# Bos taurus Transcription elongation factor A protein 1 (TCEA1) [Q29RL9]

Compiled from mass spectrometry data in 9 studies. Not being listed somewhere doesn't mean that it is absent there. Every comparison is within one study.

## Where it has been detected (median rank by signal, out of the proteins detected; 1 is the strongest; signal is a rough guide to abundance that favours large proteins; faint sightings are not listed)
- MDBK cells  rank 700 of 3100 (1 study)
- testis  rank 840 of 4400 (1 study)
- MDBK cells (Bos taurus with Caprine alphaherpesvirus 1)  rank 720 of 3100 (1 study)
- arcuate nucleus  rank 1500 of 4300 (1 study)
- anterior pituitary  rank 1500 of 3800 (1 study)
- kidney  rank 1900 of 5200 (1 study)
- rumen epithelium  rank 1400 of 3000 (1 study)
- myoblasts  rank 2100 of 4800 (1 study)
- submandibular gland  rank 1800 of 3100 (1 study)
- blastocyst  rank 1600 of 2300 (1 study)

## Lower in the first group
- conventional differentiation medium vs undifferentiated myoblasts in myoblast medium, in primary bovine myoblast lines derived from skeletal muscle and expanded in culture: 2.4-fold (n=2)